# Nitrososphaera viennensis Peptidase (NVIE_000010)

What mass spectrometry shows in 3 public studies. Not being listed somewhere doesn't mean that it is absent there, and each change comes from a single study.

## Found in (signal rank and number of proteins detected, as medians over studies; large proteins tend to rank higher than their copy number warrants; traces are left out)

* cultured cells: no. 200 of 1100 (2 studies, 160 to 240)

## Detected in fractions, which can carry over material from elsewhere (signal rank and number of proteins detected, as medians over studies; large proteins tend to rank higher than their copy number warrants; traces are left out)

* cultured cells, membranes: no. 42 of 530 (1 study)

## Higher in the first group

* 0.1 mM vs 2 mM inorganic carbon, with catalase, in Nitrososphaera viennensis strain EN76 cultures: 2.1-fold (n=9)
* 0 mM vs 0.25 mM inorganic carbon, with pyruvate, in Nitrososphaera viennensis strain EN76 cultures: 2.2-fold (n=5)